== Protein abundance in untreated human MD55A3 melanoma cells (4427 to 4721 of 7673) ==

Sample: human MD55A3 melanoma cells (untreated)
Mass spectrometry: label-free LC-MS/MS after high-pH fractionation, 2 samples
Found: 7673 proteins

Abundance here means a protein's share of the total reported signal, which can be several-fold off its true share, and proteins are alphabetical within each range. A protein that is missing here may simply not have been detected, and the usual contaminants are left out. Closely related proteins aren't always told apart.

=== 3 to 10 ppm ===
gene	description
AACS	Acetoacetyl-CoA synthetase
AAMP	Angio-associated migratory cell protein
ABCA6	ATP-binding cassette sub-family A member 6
ABL1	Tyrosine-protein kinase ABL1
ABRAXAS1	BRCA1-A complex subunit Abraxas 1
ACBD6	Acyl-CoA-binding domain-containing protein 6
ACTR6	Actin-related protein 6
ADAT3	Probable inactive tRNA-specific adenosine deaminase-like protein 3
ADGRE5	Adhesion G protein-coupled receptor E5
AGO3	Protein argonaute-3
AIM2	Interferon-inducible protein AIM2
AK6	Adenylate kinase isoenzyme 6
ALKBH4	Alpha-ketoglutarate-dependent dioxygenase alkB homolog 4
ANK2	Ankyrin-2
ANKIB1	Ankyrin repeat and IBR domain-containing protein 1
AP5Z1	AP-5 complex subunit zeta-1
ARF5	ADP-ribosylation factor 5
ARFIP2	Arfaptin-2
ARL15	ADP-ribosylation factor-like protein 15
ARLN	Sarcoplasmic/endoplasmic reticulum calcium ATPase regulator ARLN
ARMC9	LisH domain-containing protein ARMC9
ARPP19	cAMP-regulated phosphoprotein 19
ATE1	Arginyl-tRNA--protein transferase 1
ATF4	Cyclic AMP-dependent transcription factor ATF-4
ATP5MJ	ATP synthase F(0) complex subunit j, mitochondrial
ATP6AP1	V-type proton ATPase subunit S1
ATXN3	Ataxin-3
AURKAIP1	Small ribosomal subunit protein mS38
B3GALT6	Beta-1,3-galactosyltransferase 6
BABAM2	BRISC and BRCA1-A complex member 2
BACC1	BPTF-associated chromatin complex component 1
BAG4	BAG family molecular chaperone regulator 4
BAIAP2L1	BAR/IMD domain-containing adapter protein 2-like 1
BCL9	B-cell CLL/lymphoma 9 protein
BCOR	BCL-6 corepressor
BDP1	Transcription factor TFIIIB component B'' homolog
BGN	Biglycan
BLZF1	Golgin-45
BRD3	Bromodomain-containing protein 3
BRD8	Bromodomain-containing protein 8
BSDC1	BSD domain-containing protein 1
C8orf82	UPF0598 protein C8orf82
CAMK2G	Calcium/calmodulin-dependent protein kinase type II subunit gamma
CASP2	Caspase-2
CCDC97	Coiled-coil domain-containing protein 97
CCP110	Centriolar coiled-coil protein of 110 kDa
CDK5RAP2	CDK5 regulatory subunit-associated protein 2
CEACAM1	Cell adhesion molecule CEACAM1
CENPC	Centromere protein C
CEP162	Centrosomal protein of 162 kDa
CEP250	Centrosome-associated protein CEP250
CFAP36	Cilia- and flagella-associated protein 36
CFAP97	Cilia- and flagella-associated protein 97
CFDP1	Craniofacial development protein 1
CHD7	Chromodomain-helicase-DNA-binding protein 7
CHD9	Chromodomain-helicase-DNA-binding protein 9
CIAO3	Cytosolic iron-sulfur assembly component 3
CLCC1	Chloride channel CLIC-like protein 1
CNOT2	CCR4-NOT transcription complex subunit 2
COG2	Conserved oligomeric Golgi complex subunit 2
COPS5	COP9 signalosome complex subunit 5
COPS6	COP9 signalosome complex subunit 6
CRLF3	Cytokine receptor-like factor 3
CSNK1E	Casein kinase I isoform epsilon
CYTH3	Cytohesin-3
D2HGDH	D-2-hydroxyglutarate dehydrogenase, mitochondrial
DCK	Deoxycytidine kinase
DDR2	Discoidin domain-containing receptor 2
DENND4C	DENN domain-containing protein 4C
DGCR8	Microprocessor complex subunit DGCR8
DIP2A	Disco-interacting protein 2 homolog A
DLX1	Homeobox protein DLX-1
DRG2	Developmentally-regulated GTP-binding protein 2
DROSHA	Ribonuclease 3
DTX3L	E3 ubiquitin-protein ligase DTX3L
DUS1L	tRNA-dihydrouridine(16/17) synthase [NAD(P)(+)]-like
ECHDC3	Enoyl-CoA hydratase domain-containing protein 3, mitochondrial
ECSIT	Evolutionarily conserved signaling intermediate in Toll pathway, mitochondrial
EID1	EP300-interacting inhibitor of differentiation 1
EIF2B1	Translation initiation factor eIF2B subunit alpha
EIPR1	EARP and GARP complex-interacting protein 1
ERBB3	Receptor tyrosine-protein kinase erbB-3
ERCC3	General transcription and DNA repair factor IIH helicase/translocase subunit XPB
ERCC5	DNA excision repair protein ERCC-5
EXO1	Exonuclease 1
EXOSC7	Exosome complex component RRP42
F8A1	40-kDa huntingtin-associated protein
FAH	Fumarylacetoacetase
FAM162A	Protein FAM162A
FAM20B	Glycosaminoglycan xylosylkinase
FANCI	Fanconi anemia group I protein
FBXO5	F-box only protein 5
FERMT2	Fermitin family homolog 2
FLVCR1	Choline/ethanolamine transporter FLVCR1
FMNL2	Formin-like protein 2
FPGT	Fucose-1-phosphate guanylyltransferase
GABARAP	Gamma-aminobutyric acid receptor-associated protein
GMNN	Geminin
GNB1L	Guanine nucleotide-binding protein subunit beta-like protein 1
GOLM2	Protein GOLM2
GTF3C2	General transcription factor 3C polypeptide 2
HELLS	Lymphoid-specific helicase
HELZ	Probable helicase with zinc finger domain
HEMK2	Methyltransferase HEMK2
HERC4	Probable E3 ubiquitin-protein ligase HERC4
HIF1AN	Hypoxia-inducible factor 1-alpha inhibitor
HOOK2	Protein Hook homolog 2
HPS6	BLOC-2 complex member HPS6
HSF2	Heat shock factor protein 2
HSP90AB4P	Putative heat shock protein HSP 90-beta 4
IFI35	Interferon-induced 35 kDa protein
IFT140	Intraflagellar transport protein 140 homolog
IFT57	Intraflagellar transport protein 57 homolog
IMPACT	Protein IMPACT
INO80	Chromatin-remodeling ATPase INO80
INTS6	Integrator complex subunit 6
IPO13	Importin-13
IRF2	Interferon regulatory factor 2
ISOC1	Isochorismatase domain-containing protein 1
JARID2	Protein Jumonji
KANSL3	KAT8 regulatory NSL complex subunit 3
KCTD10	BTB/POZ domain-containing adapter for CUL3-mediated RhoA degradation protein 3
KIAA2013	Uncharacterized protein KIAA2013
KIFAP3	Kinesin-associated protein 3
KIFC3	Kinesin-like protein KIFC3
KLHL7	Kelch-like protein 7
KNL1	Outer kinetochore KNL1 complex subunit KNL1
LAMTOR5	Ragulator complex protein LAMTOR5
LCLAT1	Lysocardiolipin acyltransferase 1
LEF1	Lymphoid enhancer-binding factor 1
LONRF2	LON peptidase N-terminal domain and RING finger protein 2
LRIF1	Ligand-dependent nuclear receptor-interacting factor 1
LRRC20	Leucine-rich repeat-containing protein 20
LYRM1	LYR motif-containing protein 1
MACO1	Macoilin
MAFK	Transcription factor MafK
MAP1A	Microtubule-associated protein 1A
MARCHF5	E3 ubiquitin-protein ligase MARCHF5
MBD1	Methyl-CpG-binding domain protein 1
MBD4	Methyl-CpG-binding domain protein 4
MCAT	Malonyl-CoA-acyl carrier protein transacylase, mitochondrial
MCC	Colorectal mutant cancer protein
MED16	Mediator of RNA polymerase II transcription subunit 16
MED17	Mediator of RNA polymerase II transcription subunit 17
MED27	Mediator of RNA polymerase II transcription subunit 27
MED4	Mediator of RNA polymerase II transcription subunit 4
MEX3C	RNA-binding E3 ubiquitin-protein ligase MEX3C
MGLL	Monoglyceride lipase
MIB2	E3 ubiquitin-protein ligase MIB2
MICAL1	[F-actin]-monooxygenase MICAL1
MICOS10	MICOS complex subunit MIC10
MIDN	Midnolin
MLKL	Mixed lineage kinase domain-like protein
MOCS3	Adenylyltransferase and sulfurtransferase MOCS3
MON2	Protein MON2 homolog
MPLKIP	M-phase-specific PLK1-interacting protein
MRM2	rRNA methyltransferase 2, mitochondrial
MRPL32	Large ribosomal subunit protein bL32m
MRPS35	Small ribosomal subunit protein mS35
MTMR9	Myotubularin-related protein 9
MYL6B	Myosin light chain 6B
MYLK	Myosin light chain kinase, smooth muscle
NAA20	N-alpha-acetyltransferase 20
NAA25	N-alpha-acetyltransferase 25, NatB auxiliary subunit
NBAS	NBAS subunit of NRZ tethering complex
NCAPD3	Condensin-2 complex subunit D3
NDUFA4	Cytochrome c oxidase subunit NDUFA4
NDUFB11	NADH dehydrogenase [ubiquinone] 1 beta subcomplex subunit 11, mitochondrial
NEURL4	Neuralized-like protein 4
NF2	Merlin
NFATC3	Nuclear factor of activated T-cells, cytoplasmic 3
NFIX	Nuclear factor 1
NHSL3	NHS-like protein 3
NIBAN1	Protein Niban 1
NIN	Ninein
NME7	Nucleoside diphosphate kinase homolog 7
NPEPL1	Probable aminopeptidase NPEPL1
NPHP3	Nephrocystin-3
NRIP1	Nuclear receptor-interacting protein 1
NT5DC1	5'-nucleotidase domain-containing protein 1
NUFIP1	FMR1-interacting protein NUFIP1
NUP160	Nuclear pore complex protein Nup160
ODF2	Outer dense fiber protein 2
P3H2	Prolyl 3-hydroxylase 2
PAK1	Serine/threonine-protein kinase PAK 1
PARP10	Protein mono-ADP-ribosyltransferase PARP10
PARVA	Alpha-parvin
PAWR	PRKC apoptosis WT1 regulator protein
PCBD1	Pterin-4-alpha-carbinolamine dehydratase
PCF11	Pre-mRNA cleavage complex 2 protein Pcf11
PIGS	GPI-anchor transamidase component PIGS
PINX1	PIN2/TERF1-interacting telomerase inhibitor 1
PIP4K2B	Phosphatidylinositol 5-phosphate 4-kinase type-2 beta
PIP4K2C	Phosphatidylinositol 5-phosphate 4-kinase type-2 gamma
PIP4P1	Type 1 phosphatidylinositol 4,5-bisphosphate 4-phosphatase
PITPNC1	Cytoplasmic phosphatidylinositol transfer protein 1
PLBD1	Phospholipase B-like 1
PLS1	Plastin-1
POC5	Centrosomal protein POC5
POLG	DNA polymerase subunit gamma-1
POLR2H	DNA-directed RNA polymerases I, II, and III subunit RPABC3
POMP	Proteasome maturation protein
PPOX	Protoporphyrinogen oxidase
PRKD1	Serine/threonine-protein kinase D1
PRKD2	Serine/threonine-protein kinase D2
PROSER3	Proline and serine-rich protein 3
PTCD3	Small ribosomal subunit protein mS39
PXDN	Peroxidasin homolog
R3HDM4	R3H domain-containing protein 4
RAB3A	Ras-related protein Rab-3A
RAC3	Ras-related C3 botulinum toxin substrate 3
RANGRF	Ran guanine nucleotide release factor
RBM12B	RNA-binding protein 12B
RC3H1	Roquin-1
RCAN1	Calcipressin-1
RETREG2	Reticulophagy regulator 2
RETSAT	All-trans-retinol 13,14-reductase
RGPD3	RanBP2-like and GRIP domain-containing protein 3
RHOB	Rho-related GTP-binding protein RhoB
RHPN2	Rhophilin-2
RIOX1	Ribosomal oxygenase 1
RNF216	E3 ubiquitin-protein ligase RNF216
RNPC3	RNA-binding region-containing protein 3
ROBO1	Roundabout homolog 1
RPAIN	RPA-interacting protein
RPL26L1	Ribosomal protein uL24-like
RREB1	Ras-responsive element-binding protein 1
RRM2B	Ribonucleoside-diphosphate reductase subunit M2 B
SCAMP2	Secretory carrier-associated membrane protein 2
SCARB2	Lysosome membrane protein 2
SCNM1	Sodium channel modifier 1
SDSL	Serine dehydratase-like
SEC24B	Protein transport protein Sec24B
SENP3	Sentrin-specific protease 3
SGSH	N-sulphoglucosamine sulphohydrolase
SH3D19	SH3 domain-containing protein 19
SLAIN1	SLAIN motif-containing protein 1
SLC27A4	Long-chain fatty acid transport protein 4
SLC39A10	Zinc transporter ZIP10
SMYD3	Histone-lysine N-methyltransferase SMYD3
SNAI1	Zinc finger protein SNAI1
SP1	Transcription factor Sp1
SPDL1	Protein Spindly
SRXN1	Sulfiredoxin-1
STAG2	Cohesin subunit SA-2
STARD7	StAR-related lipid transfer protein 7, mitochondrial
STAT2	Signal transducer and activator of transcription 2
STAT6	Signal transducer and activator of transcription 6
STK35	Serine/threonine-protein kinase 35
STX3	Syntaxin-3
TAF1	Transcription initiation factor TFIID subunit 1
TAF6L	TAF6-like RNA polymerase II p300/CBP-associated factor-associated factor 65 kDa subunit 6L
TAF8	Transcription initiation factor TFIID subunit 8
TANK	TRAF family member-associated NF-kappa-B activator
TARBP2	RISC-loading complex subunit TARBP2
TBCEL	Tubulin-specific chaperone cofactor E-like protein
TCAF1	TRPM8 channel-associated factor 1
TCEAL5/TCEAL3/TCEAL6	Transcription elongation factor A protein-like 5
TEP1	Telomerase protein component 1
TFE3	Transcription factor E3
TMEM192	Transmembrane protein 192
TMEM30A	Cell cycle control protein 50A
TMTC3	Protein O-mannosyl-transferase TMTC3
TNIP1	TNFAIP3-interacting protein 1
TOLLIP	Toll-interacting protein
TOR1AIP2	Torsin-1A-interacting protein 2
TPRKB	EKC/KEOPS complex subunit TPRKB
TRAF2	TNF receptor-associated factor 2
TRAPPC2L	Trafficking protein particle complex subunit 2-like protein
TRUB2	Pseudouridylate synthase TRUB2, mitochondrial
TTF2	Transcription termination factor 2
TUT1	Speckle targeted PIP5K1A-regulated poly(A) polymerase
UBAC1	Ubiquitin-associated domain-containing protein 1
UBE4A	Ubiquitin conjugation factor E4 A
UBR3	E3 ubiquitin-protein ligase UBR3
UQCRQ	Cytochrome b-c1 complex subunit 8
URGCP	Up-regulator of cell proliferation
USP28	Ubiquitin carboxyl-terminal hydrolase 28
USP34	Ubiquitin carboxyl-terminal hydrolase 34
VARS2	Valine--tRNA ligase, mitochondrial
VHL	von Hippel-Lindau disease tumor suppressor
VRK1	Serine/threonine-protein kinase VRK1
VTI1A	Vesicle transport through interaction with t-SNAREs homolog 1A
WNK3	Serine/threonine-protein kinase WNK3
YKT6	Synaptobrevin homolog YKT6
YOD1	Ubiquitin thioesterase OTU1
ZCCHC7	Zinc finger CCHC domain-containing protein 7
ZCRB1	Zinc finger CCHC-type and RNA-binding motif-containing protein 1
ZFX/ZFY	Zinc finger X-chromosomal protein
ZNF316	Zinc finger protein 316
ZNF507	Zinc finger protein 507
ZNF581	Zinc finger protein 581
ZNF655	Zinc finger protein 655
ZNF827	Zinc finger protein 827
ZNHIT2	Zinc finger HIT domain-containing protein 2